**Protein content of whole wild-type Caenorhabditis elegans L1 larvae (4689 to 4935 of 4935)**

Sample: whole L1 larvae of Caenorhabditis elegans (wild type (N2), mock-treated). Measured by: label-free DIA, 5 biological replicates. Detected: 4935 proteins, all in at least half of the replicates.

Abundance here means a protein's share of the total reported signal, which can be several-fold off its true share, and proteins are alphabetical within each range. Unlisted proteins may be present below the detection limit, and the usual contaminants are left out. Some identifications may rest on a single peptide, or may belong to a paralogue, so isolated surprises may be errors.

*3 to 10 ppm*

| Gene | Name |
| --- | --- |
| abf-5 | ABF-5 |
| acs-3 | Fatty Acid CoA Synthetase family |
| apc-17 | Anaphase Promoting Complex see also mat |
| aqp-11 | Aquaporin |
| bra-1 | BMP Receptor Associated protein family |
| bris-1 | BRag/Iqsec/Schizo related Arf GEF family member |
| C06C3.4 | Secreted protein |
| C08B6.3 | Glycosyltransferase family 92 protein |
| C16D9.1 | Apple domain-containing protein |
| cup-14 | RUN domain-containing protein |
| D1053.4 | Activin types I and II receptor domain-containing protein |
| dgk-5 | Putative diacylglycerol kinase K06A1.6 |
| ebax-1 | Elongin-B/C E3 ligase in AXon guidance |
| ect-2 | ECT2 (Mammalian Rho GEF) homolog |
| eol-1 | Enhanced Olfactory Learning |
| F15A8.6 | Carboxylic ester hydrolase |
| F28C1.3 | Protein phosphatase 1 regulatory subunit 37 homolog |
| F35C12.3 | Activin_recp domain-containing protein |
| F49E7.2 | Phosphatidylinositol-glycan biosynthesis class X protein |
| F52B5.7 | C2H2-type domain-containing protein |
| F52D2.7 | Uncharacterized protein |
| F53B2.8 | Coiled-coil domain-containing protein 86 |
| F57G8.5 | Cation/H+ exchanger transmembrane domain-containing protein |
| gld-2 | Poly(A) RNA polymerase gld-2 |
| grl-1 | GRound-Like (Grd related) |
| gst-37 | Glutathione S-Transferase |
| irk-3 | Inward Rectifying K (Potassium) channel family |
| K02E10.1 | RAB family |
| K05F1.10 | TIL domain-containing protein |
| K11G12.6 | Lipase maturation factor |
| kap-1 | Kinesin-Associated Protein |
| kbp-5 | KNL (Kinetochore null) Binding Protein |
| let-23 | Receptor tyrosine-protein kinase let-23 |
| lir-2 | LIR-2A protein |
| lron-15 | ELRR (Extracellular Leucine-Rich Repeat) ONly |
| mlt-4 | Molting protein MLT-4 |
| ncx-4 | Na/Ca eXchangers |
| nhr-80 | Nuclear hormone receptor family member nhr-80 |
| nlp-13 | Neuropeptide-Like Protein |
| nlp-21 | Neuropeptide-Like Protein |
| orc-4 | ORC (Origin Recognition Complex) subunit |
| pals-22 | Protein containing ALS2cr12 (ALS2CR12) domain |
| pho-8 | Intestinal acid PHOsphatase |
| pqn-74 | Prion-like-(Q/N-rich)-domain-bearing protein |
| ptr-4 | PaTched Related family |
| R09H10.2 | Methyltransferase FkbM domain-containing protein |
| spsb-1 | SPSB (SPry and Socs Box) family |
| T05B9.1 | Nuclear receptor domain-containing protein |
| T05H4.15 | F-box associated domain-containing protein |
| T06E6.10 | TIL domain-containing protein |
| T22B7.4 | SGF29 C-terminal domain-containing protein |
| tag-115 | SAC3/GANP/THP3 conserved domain-containing protein |
| trpl-2 | TRP-channel-Like |
| unc-49 | Ionotropic GABA receptor subunit UNC-49B.1 |
| vamp-7 | VAMP (Vesicle Associated Membrane Protein) homolog |
| W07A12.8 | DapB_N domain-containing protein |
| Y110A7A.7 | Fungal lipase-type domain-containing protein |
| Y38C1AA.14 | Cytochrome Oxidase Assembly subunits |
| Y45F10D.6 | Abnormal cell migration protein 18-like fibronectin type I domain-containing protein |
| Y56A3A.16 | Rubicon Homology domain-containing protein |
| Y7A5A.2 | Uncharacterized protein |
| ZK1240.2 | RING-type domain-containing protein |
| ZK1248.13 | Uncharacterized protein |

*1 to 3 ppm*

| Gene | Description |
| --- | --- |
| aakg-4 | AMP-Activated protein Kinase Gamma subunit |
| acl-4 | ACyLtransferase-like |
| acs-9 | Fatty Acid CoA Synthetase family |
| atl-1 | Serine/threonine-protein kinase ATR |
| B0238.12 | TIL domain-containing protein |
| B0491.1 | GPI alpha-1,4-mannosyltransferase I, catalytic subunit |
| BE0003N10.3 | UBR-type domain-containing protein |
| blos-7 | BLOC (Biogenesis of Lysosome-related Organelles Complex) and n |
| C01B10.4 | Carboxylesterase type B domain-containing protein |
| C08H9.16 | Protein FRA10AC1 homolog |
| C15F1.2 | Uncharacterized protein |
| C17H12.10 | Ion_trans_2 domain-containing protein |
| C25E10.10 | TIL domain-containing protein |
| C32D5.11 | RING-type domain-containing protein |
| C33D9.8 | Shootin-1 |
| C33F10.4 | Alpha_adaptinC2 domain-containing protein |
| C34H4.1 | Amine oxidase |
| C35B1.7 | Neuropeptide-Like Protein |
| C42C1.4 | Vacuolar protein sorting-associated protein 8 central domain-containing protein |
| C50B6.7 | Alpha-amylase |
| C50H2.13 | Uncharacterized protein |
| C53A5.9 | Kelch repeat protein |
| C53D5.1 | FAM69 protein-kinase domain-containing protein |
| C56C10.9 | 45 kDa calcium-binding protein |
| catp-6 | Probable cation-transporting ATPase catp-6 |
| cbp-1 | Protein cbp-1 |
| cft-1 | Cystic Fibrosis Transmembrane conductance regulator homolog |
| clec-61 | C-type LECtin |
| ctl-3 | Catalase |
| D2005.6 | MARVEL domain-containing protein |
| dnj-28 | DNaJ domain (Prokaryotic heat shock protein) |
| elp-1 | Echinoderm microtubule-associated protein-like elp-1 |
| F15B10.3 | BTB domain-containing protein |
| F28H6.4 | SPK domain-containing protein |
| F28H7.2 | DeHydrogenases, Short chain |
| F30H5.3 | BPTI/Kunitz inhibitor domain-containing protein |
| F35H12.1 | Schwannomin interacting protein 1 C-terminal domain-containing protein |
| F36D1.9 | MADF domain-containing protein |
| F41E6.11 | Intrinsically Disordered Protein, class C |
| F46F11.7 | Tenascin |
| F47D12.9 | Uncharacterized WD repeat-containing protein F47D12.9 |
| F52H2.5 | Peptidase_M10 domain-containing protein |
| F53F1.6 | Protein containing ALS2cr12 (ALS2CR12) signature |
| F54H5.14 | Lipid-binding serum glycoprotein C-terminal domain-containing protein |
| F56E10.1 | Pry-1 Interacting and CABIN1 Domain containing |
| F58B4.2 | Cytochrome b5 heme-binding domain-containing protein |
| fbxa-29 | F-box A protein |
| fbxa-67 | F-box A protein |
| fbxa-76 | F-box A protein |
| fbxa-99 | F-box A protein |
| fipr-2 | FIP (Fungus-Induced Protein) Related |
| fnci-1 | FANCI (Fanconi anemia complex component I) homolog |
| glb-2 | GLoBin related |
| glb-20 | GLoBin related |
| glb-28 | GLoBin related |
| glb-3 | GLoBin related |
| glb-9 | Globin-like protein 9 |
| gon-1 | A disintegrin and metalloproteinase with thrombospondin motifs gon-1 |
| gpap-1 | Golgi-resident PAp (PAP) 3-Phosphatase homolog |
| grl-15 | GRound-Like (Grd related) |
| hex-4 | HEXosaminidase |
| him-18 | High Incidence of Males (Increased X chromosome loss) |
| hpo-32 | Remorin_C domain-containing protein |
| hrg-2 | Cadmium-inducible lysosomal protein CDR-5 |
| K01A12.4 | Protein quiver |
| K05F1.6 | Major facilitator superfamily (MFS) profile domain-containing protein |
| K07D4.9 | Secreted protein |
| K07G5.5 | Cation efflux protein cytoplasmic domain-containing protein |
| K07H8.2 | SLC41A/MgtE integral membrane domain-containing protein |
| K08C7.4 | Uncharacterized protein |
| K11C4.2 | Progestin and adipoQ receptor family member 3-like |
| kel-3 | KELch-repeat containing protein |
| lev-9 | Protein lev-9 |
| lgc-30 | Ligand-Gated ion Channel |
| lyst-1 | LYSosomal Trafficking regulator protein |
| madf-1 | MADF domain transcription factor |
| madf-4 | MADF domain transcription factor |
| math-42 | MATH (Meprin-associated Traf homology) domain containing |
| mex-3 | Muscle EXcess |
| mig-1 | Transmembrane receptor |
| moc-5 | Molybdenum cofactor biosynthesis protein moc-5 |
| mog-4 | Probable pre-mRNA-splicing factor ATP-dependent RNA helicase mog-4 |
| mrt-1 | MoRTal germline |
| nex-4 | AnNEXin family |
| nhr-235 | Nuclear Hormone Receptor family |
| nhr-246 | Nuclear Hormone Receptor family |
| nhr-41 | Nuclear hormone receptor family member nhr-41 |
| nlp-53 | Neuropeptide-Like Protein |
| nlp-56 | Neuropeptide-Like Protein |
| npr-23 | NeuroPeptide Receptor family |
| nprl-3 | GATOR complex protein NPRL3 |
| nyn-1 | NYN domain ribonuclease homolog |
| oac-32 | O-ACyltransferase homolog |
| pals-25 | Protein containing ALS2cr12 (ALS2CR12) domain |
| pals-39 | Protein containing ALS2cr12 (ALS2CR12) domain |
| parg-1 | Poly(ADP-ribose) glycohydrolase 1 |
| pdf-1 | Pigment dispersing factor homolog pdf-1 |
| peb-1 | FLYWCH-type zinc finger-containing protein peb-1 |
| pid-2 | Protein pid-2 |
| pvf-1 | PDGF/VEGF growth factor related |
| qui-1 | Protein qui-1 |
| R02D3.8 | Exonuclease domain-containing protein |
| R02F2.8 | Amino acid transporter transmembrane domain-containing protein |
| R04E5.8 | JmjC domain-containing protein |
| R06A4.2 | Double-strand telomeric DNA-binding proteins 1 |
| R10E8.6 | DUF38 domain-containing protein |
| rab-19 | RAB family |
| rab-30 | RAB family |
| rad-51 | DNA repair protein RAD51 homolog |
| rde-1 | RNA interference promoting factor RDE-1 |
| rde-8 | RNase NYN domain-containing protein |
| rhgf-2 | DH domain-containing protein |
| rnf-145 | RING finger protein 145 homolog |
| rnp-8 | RNP (RRM RNA binding domain) containing |
| rund-1 | RUN Domain containing protein |
| snx-14 | Sorting NeXin |
| supr-1 | SUPpressor of Rpm-1 |
| swp-1 | Protein SWAP |
| swt-7 | Sugar transporter SWEET |
| syp-1 | Synaptonemal complex protein SYP-1 |
| sys-1 | Beta-catenin homolog sys-1 |
| T01H3.2 | Peroxin/Ferlin domain-containing protein |
| T04F3.2 | Thyroglobulin type-1 domain-containing protein |
| T05A12.4 | RING-type domain-containing protein |
| T05C12.15 | Venom protein |
| T10C6.6 | Major facilitator superfamily (MFS) profile domain-containing protein |
| T16G1.5 | CHK kinase-like domain-containing protein |
| T16H12.3 | Uncharacterized protein T16H12.3 |
| T22C1.3 | GPI transamidase component GAB1 |
| T22D1.17 | Col_cuticle_N domain-containing protein |
| T24D1.2 | RING-type domain-containing protein |
| T28D6.4 | ANK_REP_REGION domain-containing protein |
| tag-293 | ShKT domain-containing protein |
| tag-77 | FYVE, RhoGEF and PH domain-containing protein tag-77 |
| tbce-1 | TuBulin folding Cofactor E homolog |
| tmc-2 | Transmembrane channel-like protein 2 |
| tmem-132 | Transmembrane protein 132 homolog |
| twk-1 | TWiK family of potassium channels |
| tyr-6 | TYRosinase |
| ugt-1 | UDP-GlucuronosylTransferase |
| ugt-4 | UDP-glucuronosyltransferase |
| ugt-65 | UDP-glucuronosyltransferase |
| ugt-8 | UDP-GlucuronosylTransferase |
| W03F9.11 | Uncharacterized protein |
| W03G1.5 | PB1 domain-containing protein |
| xpc-1 | XPC (Xeroderma Pigmentosum group C) DNA repair gene homolog |
| Y18D10A.11 | Dynein regulatory complex subunit 4 |
| Y18H1A.2 | Uncharacterized protein |
| Y39E4B.5 | Major facilitator superfamily (MFS) profile domain-containing protein |
| Y39F10B.1 | FIP-RBD domain-containing protein |
| Y43E12A.2 | 3CxxC-type domain-containing protein |
| Y48G10A.6 | Secreted protein |
| Y53F4B.20 | Aminopeptidase |
| Y60A3A.8 | DUF38 domain-containing protein |
| Y62E10A.2 | Ribonuclease P protein subunit p20 |
| Y6D1A.1 | Ribonuclease H |
| Y97E10AR.2 | Gamma-glutamyltransferase |
| Y9C12A.1 | Tumor protein p53-inducible protein 11 |
| ZK1290.13 | MARVEL domain-containing protein |
| ZK669.5 | GTP-binding protein Rhes |
| ztf-29 | Zinc finger putative Transcription Factor family |

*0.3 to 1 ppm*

| Gene | Description |
| --- | --- |
| arrd-26 | ARRestin Domain protein |
| C15H9.11 | UPAR/Ly6 domain-containing protein |
| C24A1.3 | Uncharacterized protein |
| C38D4.4 | HTH OST-type domain-containing protein |
| cbp-2 | CBP/p300 homolog |
| clec-218 | C-type LECtin |
| egl-2 | Potassium voltage-gated channel protein eag |
| F02H6.3 | Dynein regulatory complex protein 10 |
| F09C6.1 | Inducible FAScin Domain containing |
| gfrp-1 | GTP cyclohydrolase I Feedback Regulatory Protein homolog |
| K09E9.4 | NET domain-containing protein |
| nhr-129 | Nuclear Hormone Receptor family |
| R02F11.4 | Dynein axonemal light chain 1 |
| R10E8.1 | DUF38 domain-containing protein |
| sli-1 | Sli-1 protein |
| T23B12.6 | BTB domain-containing protein |
| tbck-1 | TBC Kinase homolog |
| trk-1 | TRK (Vertebrate neurotrophin receptor tyrosine kinase) homolog |
| Y110A2AR.1 | Receptor expression-enhancing protein |
| Y6B3B.4 | S phase cyclin A-associated protein in the endoplasmic reticulum N-terminal domain-containing protein |
| ZC395.5 | Ovule protein |
| ZK1240.1 | RING-type domain-containing protein |

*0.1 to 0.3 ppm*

| Gene | Protein |
| --- | --- |
| nhr-209 | Nuclear hormone receptor family member nhr-209 |